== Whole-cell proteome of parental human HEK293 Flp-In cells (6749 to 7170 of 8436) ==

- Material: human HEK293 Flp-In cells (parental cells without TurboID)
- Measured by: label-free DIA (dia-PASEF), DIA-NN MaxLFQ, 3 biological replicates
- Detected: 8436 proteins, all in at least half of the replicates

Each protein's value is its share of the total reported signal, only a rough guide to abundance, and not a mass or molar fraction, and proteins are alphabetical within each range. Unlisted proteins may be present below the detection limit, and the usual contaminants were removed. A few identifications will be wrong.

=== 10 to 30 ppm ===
- BRCA1-A complex subunit Abraxas 1 (ABRAXAS1)
- Acyl-coenzyme A synthetase ACSM3, mitochondrial (ACSM3)
- Angiogenic factor with G patch and FHA domains 1 (AGGF1)
- AFG2-interacting ribosome maturation factor (AIRIM)
- AMMECR1-like protein (AMMECR1L)
- Anaphase-promoting complex subunit 11 (ANAPC11)
- Ankyrin repeat domain-containing protein 26 (ANKRD26)
- Rho GTPase-activating protein 22 (ARHGAP22)
- Rho GTPase-activating protein 29 (ARHGAP29)
- Arylsulfatase K (ARSK)
- Ankyrin repeat and SOCS box protein 3 (ASB3)
- Bcl-2-like protein 1 (BCL2L1)
- BRD4-interacting chromatin-remodeling complex-associated protein (BICRA)
- Biotinidase (BTD)
- Coiled-coil domain-containing protein 174 (CCDC174)
- Cerebellar degeneration-related protein 2 (CDR2)
- Centrosomal protein of 162 kDa (CEP162)
- Cilia- and flagella-associated protein 410 (CFAP410)
- Corepressor interacting with RBPJ 1 (CIR1)
- Battenin (CLN3)
- Cap-specific mRNA (nucleoside-2'-O-)-methyltransferase 2 (CMTR2)
- Copine-2 (CPNE2)
- Protein cramped-like (CRAMP1)
- Protein disulfide isomerase CRELD1 (CRELD1)
- Dehydrogenase/reductase SDR family member 4 (DHRS4)
- Putative pre-mRNA-splicing factor ATP-dependent RNA helicase DHX32 (DHX32)
- Disco-interacting protein 2 homolog C (DIP2C)
- RNA/RNP complex-1-interacting phosphatase (DUSP11)
- Ectodysplasin-A receptor-associated adapter protein (EDARADD)
- Protein EFR3 homolog A (EFR3A)
- Bis(5'-adenosyl)-triphosphatase ENPP4 (ENPP4)
- ETS domain-containing transcription factor ERF (ERF)
- Fanconi anemia core complex-associated protein 24 (FAAP24)
- Acyl-CoA (8-3)-desaturase (FADS1)
- Protein FAM76B (FAM76B)
- Protein FAM83B (FAM83B)
- Protocadherin Fat 1 (FAT1)
- F-box only protein 5 (FBXO5)
- Fibroblast growth factor 2 (FGF2)
- Formin-2 (FMN2)
- Forkhead box protein F2 (FOXF2)
- FERM domain-containing protein 8 (FRMD8)
- Ferritin light chain (FTL)
- Frataxin, mitochondrial (FXN)
- Polypeptide N-acetylgalactosaminyltransferase 14 (GALNT14)
- Polypeptide N-acetylgalactosaminyltransferase 6 (GALNT6)
- Glucose-fructose oxidoreductase domain-containing protein 1 (GFOD1)
- Gap junction alpha-1 protein (GJA1)
- Glucocorticoid modulatory element-binding protein 1 (GMEB1)
- Guanine nucleotide-binding protein G(I)/G(S)/G(O) subunit gamma-2 (GNG2)
- Guanine nucleotide-binding protein G(I)/G(S)/G(O) subunit gamma-4 (GNG4)
- N-acetylglucosamine-1-phosphotransferase subunit gamma (GNPTG)
- Glycerol-3-phosphate dehydrogenase [NAD(+)], cytoplasmic (GPD1)
- GPN-loop GTPase 2 (GPN2)
- E3 ubiquitin-protein ligase HACE1 (HACE1)
- Probable E3 ubiquitin-protein ligase HERC3 (HERC3)
- Homeobox-containing protein 1 (HMBOX1)
- Heme oxygenase 1 (HMOX1)
- Homeobox protein Hox-A10 (HOXA10)
- Heat shock protein beta-1 (HSPB1)
- HSPB1-associated protein 1 (HSPBAP1)
- Hyccin 2 (HYCC2)
- Protein IMPACT (IMPACT)
- Inhibitor of growth protein 2 (ING2)
- Inhibitor of growth protein 5 (ING5)
- INO80 complex subunit B (INO80B)
- Actin-binding protein IPP (IPP)
- Inositol 1,4,5-trisphosphate receptor-interacting protein (ITPRIP)
- Protein Jade-1 (JADE1)
- Kelch repeat and BTB domain-containing protein 2 (KBTBD2)
- Kelch repeat and BTB domain-containing protein 4 (KBTBD4)
- Kelch repeat and BTB domain-containing protein 8 (KBTBD8)
- Ketohexokinase (KHK)
- LIM and calponin homology domains-containing protein 1 (LIMCH1)
- Melanoma-associated antigen D1 (MAGED1)
- Membrane-associated guanylate kinase, WW and PDZ domain-containing protein 3 (MAGI3)
- Beta-mannosidase (MANBA)
- Microtubule-associated protein 2 (MAP2)
- Mitogen-activated protein kinase kinase kinase 1 (MAP3K1)
- Mitogen-activated protein kinase kinase kinase kinase 3 (MAP4K3)
- E3 ubiquitin-protein ligase MARCHF6 (MARCHF6)
- Microtubule-associated serine/threonine-protein kinase 2 (MAST2)
- Mitochondrial fission factor (MFF)
- [F-actin]-monooxygenase MICAL1 (MICAL1)
- MORF4 family associated protein 1 like 2 (MRFAP1L2)
- Myocardin-related transcription factor B (MRTFB)
- Microtubule cross-linking factor 1 (MTCL1)
- Transcription termination factor 2, mitochondrial (MTERF2)
- Myotubularin-related protein 10 (MTMR10)
- NGFI-A-binding protein 2 (NAB2)
- SOSS complex subunit B1 (NABP2)
- Nuclear receptor coactivator 1 (NCOA1)
- Nuclear factor 1 A-type (NFIA)
- NF-kappa-B inhibitor epsilon (NFKBIE)
- Overexpressed in colon carcinoma 1 protein (OCC1)
- P2X purinoceptor 4 (P2RX4)
- Protein mono-ADP-ribosyltransferase PARP4 (PARP4)
- Protocadherin-7 (PCDH7)
- Proprotein convertase subtilisin/kexin type 6 (PCSK6)
- cGMP-specific 3',5'-cyclic phosphodiesterase (PDE5A)
- Peroxisomal membrane protein PEX13 (PEX13)
- GPI inositol-deacylase (PGAP1)
- PiggyBac transposable element-derived protein 5 (PGBD5)
- Pleckstrin homology-like domain family B member 2 (PHLDB2)
- Phosphoinositide 3-kinase adapter protein 1 (PIK3AP1)
- cAMP-dependent protein kinase inhibitor beta (PKIB)
- 1-phosphatidylinositol 4,5-bisphosphate phosphodiesterase beta-1 (PLCB1)
- Phospholipase D1 (PLD1)
- Plexin-A2 (PLXNA2)
- E3 ubiquitin-protein ligase PPP1R11 (PPP1R11)
- Protein phosphatase 1 regulatory subunit 12B (PPP1R12B)
- DNA-directed primase/polymerase protein (PRIMPOL)
- Protein kinase C zeta type (PRKCZ)
- Protein arginine N-methyltransferase 9 (PRMT9)
- Prostamide/prostaglandin F synthase (PRXL2B)
- Prostaglandin reductase 1 (PTGR1)
- Prostate tumor-overexpressed gene 1 protein (PTOV1)
- Tyrosine-protein phosphatase non-receptor type 18 (PTPN18)
- Tyrosine-protein phosphatase non-receptor type 3 (PTPN3)
- Ras-related protein Rab-22A (RAB22A)
- Ras association domain-containing protein 7 (RASSF7)
- Calcipressin-1 (RCAN1)
- RAB6A-GEF complex partner protein 2 (RGP1)
- Regulator of G-protein signaling 7 (RGS7)
- Antiviral innate immune response receptor RIG-I (RIGI)
- Ribonuclease H1 (RNASEH1)
- Sterile alpha motif domain-containing protein 9 (SAMD9)
- Sterol regulatory element-binding protein cleavage-activating protein (SCAP)
- Selenocysteine insertion sequence-binding protein 2-like (SECISBP2L)
- Sestrin-3 (SESN3)
- Solute carrier family 12 member 6 (SLC12A6)
- Sulfate transporter (SLC26A2)
- Solute carrier family 38 member 10 (SLC38A10)
- Zinc transporter ZIP3 (SLC39A3)
- Proton-coupled folate transporter (SLC46A1)
- Mothers against decapentaplegic homolog 1 (SMAD1)
- Acid sphingomyelinase-like phosphodiesterase 3b (SMPDL3B)
- U11/U12 small nuclear ribonucleoprotein 35 kDa protein (SNRNP35)
- SLIT-ROBO Rho GTPase-activating protein 1 (SRGAP1)
- STARD3 N-terminal-like protein (STARD3NL)
- Sulfite oxidase, mitochondrial (SUOX)
- TATA box-binding protein-associated factor RNA polymerase I subunit D (TAF1D)
- Transcriptional enhancer factor TEF-3 (TEAD4)
- Tyrosine-protein kinase Tec (TEC)
- Calcineurin B homologous protein 3 (TESC)
- Testis-expressed protein 2 (TEX2)
- Transcription factor E3 (TFE3)
- TGF-beta receptor type-1 (TGFBR1)
- Transmembrane protein 242 (TMEM242)
- Tumor protein p53-inducible protein 11 (TP53I11)
- Ubiquitin carboxyl-terminal hydrolase 37 (USP37)
- UDP-glucuronic acid decarboxylase 1 (UXS1)
- Serine/threonine-protein kinase VRK2 (VRK2)
- Zinc finger and BTB domain-containing protein 40 (ZBTB40)
- Zinc finger CCHC domain-containing protein 14 (ZCCHC14)
- Zinc finger CCHC domain-containing protein 24 (ZCCHC24)
- Palmitoyltransferase ZDHHC7 (ZDHHC7)
- Protein zer-1 homolog (ZER1)
- Protrudin (ZFYVE27)
- Zinc finger protein 143 (ZNF143)
- Zinc finger protein 195 (ZNF195)
- Zinc finger protein 267 (ZNF267)
- Zinc finger protein 277 (ZNF277)
- Zinc finger protein 507 (ZNF507)
- Zinc finger protein 552 (ZNF552)
- Zinc finger protein 740 (ZNF740)
- Zinc finger protein 776 (ZNF776)

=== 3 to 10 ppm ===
- ATP-binding cassette sub-family C member 5 (ABCC5)
- Actin-like protein 8 (ACTL8)
- AFG1-like ATPase (AFG1L)
- Aftiphilin (AFTPH)
- Probable RNA/DNA demethylase ALKBH6 (ALKBH6)
- Ankyrin repeat domain-containing protein 40 (ANKRD40)
- Amyloid-beta A4 precursor protein-binding family A member 2 (APBA2)
- Amyloid beta precursor protein binding family B member 2 (APBB2)
- DNA-(apurinic or apyrimidinic site) endonuclease 2 (APEX2)
- ADP-ribosylation factor-like protein 13B (ARL13B)
- Armadillo repeat-containing protein 5 (ARMC5)
- Cyclic AMP-dependent transcription factor ATF-3 (ATF3)
- ATP synthase subunit C lysine N-methyltransferase (ATPSCKMT)
- Attractin (ATRN)
- Autism susceptibility gene 2 protein (AUTS2)
- UDP-GalNAc:beta-1,3-N-acetylgalactosaminyltransferase 2 (B3GALNT2)
- BRCA1-associated RING domain protein 1 (BARD1)
- Apoptosis regulator Bcl-2 (BCL2)
- Bcl-2-like protein 11 (BCL2L11)
- Bcl-2-like protein 12 (BCL2L12)
- B-cell CLL/lymphoma 9 protein (BCL9)
- Protein bicaudal D homolog 1 (BICD1)
- Transcription factor IIIB 50 kDa subunit (BRF2)
- Breast cancer metastasis-suppressor 1 (BRMS1)
- Bromodomain and WD repeat-containing protein 1 (BRWD1)
- Protein BTG1 (BTG1)
- Glycoprotein-N-acetylgalactosamine 3-beta-galactosyltransferase 1 (C1GALT1)
- Phospholipid transfer protein C2CD2L (C2CD2L)
- C2 calcium-dependent domain-containing protein 4C (C2CD4C)
- Complement C3 (C3)
- Uncharacterized protein C3orf38 (C3orf38)
- UPF0669 protein C6orf120 (C6orf120)
- Coiled-coil domain-containing protein 28A (CCDC28A)
- Coiled-coil domain-containing protein 85B (CCDC85B)
- Cell division cycle-associated protein 7 (CDCA7)
- Cyclin-dependent kinase 14 (CDK14)
- Cyclin-dependent kinase inhibitor 1B (CDKN1B)
- Centromere protein N (CENPN)
- Centrosomal protein of 104 kDa (CEP104)
- Centrosomal protein of 72 kDa (CEP72)
- Ceramide synthase 5 (CERS5)
- Chromodomain-helicase-DNA-binding protein 6 (CHD6)
- Chromodomain-helicase-DNA-binding protein 9 (CHD9)
- Chromosome transmission fidelity protein 8 homolog (CHTF8)
- Claudin domain-containing protein 1 (CLDND1)
- Dual specificity protein kinase CLK4 (CLK4)
- Metal transporter CNNM2 (CNNM2)
- Centlein (CNTLN)
- Cytochrome c oxidase assembly factor 5 (COA5)
- Casein kinase I isoform gamma-1 (CSNK1G1)
- Casein kinase I isoform gamma-3 (CSNK1G3)
- Cullin-9 (CUL9)
- Neuferricin (CYB5D2)
- Probable ATP-dependent RNA helicase DDX60 (DDX60)
- DENN domain-containing protein 10 (DENND10)
- DEP domain-containing protein 1A (DEPDC1)
- DnaJ homolog subfamily C member 16 (DNAJC16)
- DnaJ homolog subfamily C member 30, mitochondrial (DNAJC30)
- EGF-like repeat and discoidin I-like domain-containing protein 3 (EDIL3)
- Ephrin-B3 (EFNB3)
- EP300-interacting inhibitor of differentiation 2 (EID2)
- Engulfment and cell motility protein 1 (ELMO1)
- BRCA2-interacting transcriptional repressor EMSY (EMSY)
- Ecto-NOX disulfide-thiol exchanger 2 (ENOX2)
- Fatty-acid amide hydrolase 1 (FAAH)
- Protein FAM185A (FAM185A)
- Tumor necrosis factor receptor superfamily member 6 (FAS)
- FAST kinase domain-containing protein 1, mitochondrial (FASTKD1)
- F-box/LRR-repeat protein 15 (FBXL15)
- F-box only protein 44 (FBXO44)
- F-box/WD repeat-containing protein 4 (FBXW4)
- F-box/WD repeat-containing protein 5 (FBXW5)
- L-fucose kinase (FCSK)
- Protein fem-1 homolog A (FEM1A)
- FHF complex subunit HOOK-interacting protein 1B (FHIP1B)
- Forkhead box protein J2 (FOXJ2)
- Forkhead box protein P4 (FOXP4)
- Glutathione hydrolase 7 (GGT7)
- Guanine nucleotide-binding protein subunit alpha-12 (GNA12)
- Histone deacetylase 7 (HDAC7)
- Headcase protein homolog (HECA)
- E3 ubiquitin-protein ligase HECW2 (HECW2)
- Holliday junction recognition protein (HJURP)
- Homeobox and leucine zipper protein Homez (HOMEZ)
- Protein Hook homolog 2 (HOOK2)
- Heat shock factor protein 2 (HSF2)
- Non-homologous end joining factor IFFO1 (IFFO1)
- Interferon-induced 35 kDa protein (IFI35)
- Intraflagellar transport protein 122 homolog (IFT122)
- Intraflagellar transport protein 46 homolog (IFT46)
- Intraflagellar transport protein 70A (IFT70A)
- Interleukin-10 receptor subunit beta (IL10RB)
- Inhibitor of growth protein 3 (ING3)
- Inositol polyphosphate 4-phosphatase type II (INPP4B)
- Integrator complex subunit 15 (INTS15)
- Interferon regulatory factor 5 (IRF5)
- Junctional adhesion molecule B (JAM2)
- KAT8 regulatory NSL complex subunit 3 (KANSL3)
- Histone acetyltransferase KAT5 (KAT5)
- BTB/POZ domain-containing protein KCTD18 (KCTD18)
- KICSTOR subunit 2 (KICS2)
- Kelch-like protein 41 (KLHL41)
- Laminin subunit beta-2 (LAMB2)
- Limb region 1 protein homolog (LMBR1)
- DISP complex protein LRCH3 (LRCH3)
- Leucine-rich repeat and fibronectin type III domain-containing protein 1 (LRFN1)
- Leucine-rich repeat and fibronectin type-III domain-containing protein 3 (LRFN3)
- Leucine-rich repeats and immunoglobulin-like domains protein 1 (LRIG1)
- Leucine-rich repeat-containing protein 42 (LRRC42)
- MAP kinase-activated protein kinase 5 (MAPKAPK5)
- Meiosis regulator and mRNA stability factor 1 (MARF1)
- MAP3K12-binding inhibitory protein 1 (MBIP)
- Methylmalonyl-CoA epimerase, mitochondrial (MCEE)
- Midkine (MDK)
- Mediator of RNA polymerase II transcription subunit 11 (MED11)
- Mediator of RNA polymerase II transcription subunit 7 (MED7)
- Histidine protein methyltransferase 1 homolog (METTL18)
- Malignant fibrous histiocytoma-amplified sequence 1 (MFHAS1)
- Alpha-1,6-mannosylglycoprotein 6-beta-N-acetylglucosaminyltransferase A (MGAT5)
- E3 ubiquitin-protein ligase MGRN1 (MGRN1)
- Protein AF-9 (MLLT3)
- Protein AF-17 (MLLT6)
- Cobalamin trafficking protein CblD (MMADHC)
- Mitochondrial ribosome-associated GTPase 2 (MTG2)
- Peptide chain release factor 1-like, mitochondrial (MTRF1L)
- Unconventional myosin-X (MYO10)
- Mitotic-spindle organizing protein 2B (MZT2B)
- Nucleus accumbens-associated protein 2 (NACC2)
- Alpha/beta-tubulin-N-acetyltransferase 9 (NAT9)
- Protein NCBP2AS2 (NCBP2AS2)
- Nck-associated protein 5-like (NCKAP5L)
- Nuclear distribution protein nudE-like 1 (NDEL1)
- NADH dehydrogenase [ubiquinone] 1 alpha subcomplex assembly factor 8 (NDUFAF8)
- Nestin (NES)
- Nuclear factor of activated T-cells, cytoplasmic 3 (NFATC3)
- NF-kappa-B inhibitor-like protein 1 (NFKBIL1)
- COUP transcription factor 1 (NR2F1)
- 8-oxo-dGDP phosphatase NUDT18 (NUDT18)
- Diphosphoinositol polyphosphate phosphohydrolase NUDT4B (NUDT4B)
- Neurexophilin-4 (NXPH4)
- Outer dense fiber protein 2 (ODF2)
- 3-oxoacyl-[acyl-carrier-protein] synthase, mitochondrial (OXSM)
- PPP2R1A-PPP2R2A-interacting phosphatase regulator 1 (PABIR1)
- Phosphofurin acidic cluster sorting protein 2 (PACS2)
- Platelet-activating factor acetylhydrolase 2, cytoplasmic (PAFAH2)
- Pannexin-1 (PANX1)
- Protein mono-ADP-ribosyltransferase PARP16 (PARP16)
- High affinity cAMP-specific and IBMX-insensitive 3',5'-cyclic phosphodiesterase 8A (PDE8A)
- [Pyruvate dehydrogenase [acetyl-transferring]]-phosphatase 1, mitochondrial (PDP1)
- All trans-polyprenyl-diphosphate synthase PDSS1 (PDSS1)
- Peroxisomal targeting signal 2 receptor (PEX7)
- Phosphoglucomutase-like protein 5 (PGM5)
- PHD finger protein 20-like protein 1 (PHF20L1)
- PHD finger protein 21A (PHF21A)
- Pleckstrin homology-like domain family A member 3 (PHLDA3)
- Pleckstrin homology domain-containing family A member 8 (PLEKHA8)
- Pleckstrin homology domain-containing family H member 3 (PLEKHH3)
- Plexin-A3 (PLXNA3)
- Paraneoplastic antigen Ma1 (PNMA1)
- DNA polymerase kappa (POLK)
- Nuclear envelope pore membrane protein POM 121 (POM121)
- Phostensin (PPP1R18)
- 5'-AMP-activated protein kinase subunit beta-2 (PRKAB2)
- Protein kinase C epsilon type (PRKCE)
- Protein prune homolog 2 (PRUNE2)
- PH and SEC7 domain-containing protein 3 (PSD3)
- Peptidyl-tRNA hydrolase (PTRH1)
- Protein preY, mitochondrial (PYURF)
- R3H domain-containing protein 1 (R3HDM1)
- Ras-related protein Rab-6C (RAB6C)
- Ras GTPase-activating protein 2 (RASA2)
- Ras association domain-containing protein 8 (RASSF8)
- Roquin-1 (RC3H1)
- Receptor expression-enhancing protein 3 (REEP3)
- Regulating synaptic membrane exocytosis protein 4 (RIMS4)
- RecQ-mediated genome instability protein 1 (RMI1)
- Retinoic acid receptor RXR-alpha (RXRA)
- SAM and SH3 domain-containing protein 1 (SASH1)
- Serologically defined colon cancer antigen 8 (SDCCAG8)
- Selenocysteine insertion sequence-binding protein 2 (SECISBP2)
- Septin-10 (SEPTIN10)
- Scm-like with four MBT domains protein 2 (SFMBT2)
- SH2 domain-containing adapter protein B (SHB)
- Protein Shroom3 (SHROOM3)
- Natural resistance-associated macrophage protein 2 (SLC11A2)
- Mitochondrial adenyl nucleotide antiporter SLC25A25 (SLC25A25)
- Equilibrative nucleoside transporter 2 (SLC29A2)
- Solute carrier family 35 member F6 (SLC35F6)
- Multidrug and toxin extrusion protein 1 (SLC47A1)
- Small integral membrane protein 13 (SMIM13)
- Smoothelin (SMTN)
- Single-strand selective monofunctional uracil DNA glycosylase (SMUG1)
- Protein-lysine N-methyltransferase SMYD4 (SMYD4)
- snRNA-activating protein complex subunit 2 (SNAPC2)
- snRNA-activating protein complex subunit 3 (SNAPC3)
- Sorting nexin-13 (SNX13)
- Sorting nexin-25 (SNX25)
- Transcription factor Sp2 (SP2)
- Sphingosine kinase 2 (SPHK2)
- Starch-binding domain-containing protein 1 (STBD1)
- Syntaxin-binding protein 6 (STXBP6)
- DNA repair protein SWI5 homolog (SWI5)
- ATPase SWSAP1 (SWSAP1)
- Rho GTPase-activating protein SYDE1 (SYDE1)
- Transcription initiation factor TFIID subunit 1 (TAF1)
- TRAF family member-associated NF-kappa-B activator (TANK)
- 3'-5' RNA nuclease TATDN2 (TATDN2)
- TBC domain-containing protein kinase-like protein (TBCK)
- F-box-like/WD repeat-containing protein TBL1X (TBL1X)
- T-box transcription factor TBX1 (TBX1)
- Transcription factor E2-alpha (TCF3)
- Transforming growth factor-beta receptor-associated protein 1 (TGFBRAP1)
- 52 kDa repressor of the inhibitor of the protein kinase (THAP12)
- Rho guanine nucleotide exchange factor TIAM1 (TIAM1)
- TLC domain-containing protein 3A (TLCD3A)
- Bax inhibitor 1 (TMBIM6)
- Transmembrane protein 115 (TMEM115)
- Transmembrane protein 120A (TMEM120A)
- Transmembrane protein 186 (TMEM186)
- Transmembrane protein 231 (TMEM231)
- Transmembrane protein with metallophosphoesterase domain (TMPPE)
- Tumor necrosis factor receptor superfamily member 10D (TNFRSF10D)
- Protein Tob1 (TOB1)
- Tubulin polymerization-promoting protein (TPPP)
- E3 ubiquitin-protein ligase TRIM13 (TRIM13)
- E3 ubiquitin-protein ligase TRIM47 (TRIM47)
- Short transient receptor potential channel 4-associated protein (TRPC4AP)
- Alpha-tocopherol transfer protein-like (TTPAL)
- Dolichyl-diphosphooligosaccharide--protein glycosyltransferase subunit TUSC3 (TUSC3)
- S-adenosyl-L-methionine-dependent tRNA 4-demethylwyosine synthase TYW1 (TYW1)
- RING finger protein 37 (UBOX5)
- Vacuolar protein sorting-associated protein 8 homolog (VPS8)
- Actin-binding protein WASF3 (WASF3)
- WD repeat-containing protein 17 (WDR17)
- PAT complex subunit Asterix (WDR83OS)
- Serine/threonine-protein kinase WNK3 (WNK3)
- WW domain-containing oxidoreductase (WWOX)
- Xylosyltransferase 2 (XYLT2)
- YY1-associated factor 2 (YAF2)
- Carbohydrate deacetylase (YDJC)
- Zinc finger BED domain-containing protein 4 (ZBED4)
- Zinc finger and BTB domain-containing protein 11 (ZBTB11)
- Zinc finger and BTB domain-containing protein 44 (ZBTB44)
- Zinc finger homeobox protein 4 (ZFHX4)
- Zinc finger protein 30 homolog (ZFP30)
- mRNA decay activator protein ZFP36L1 (ZFP36L1)
- Zinc finger MYND domain-containing protein 11 (ZMYND11)
- Zinc finger MYND domain-containing protein 19 (ZMYND19)
- Zinc finger protein 131 (ZNF131)
- Zinc finger protein 414 (ZNF414)
- Zinc finger protein 580 (ZNF580)
- Zinc finger protein 691 (ZNF691)
- Zinc finger protein 829 (ZNF829)
- Zinc finger HIT domain-containing protein 1 (ZNHIT1)
- Zinc finger and SCAN domain-containing protein 25 (ZSCAN25)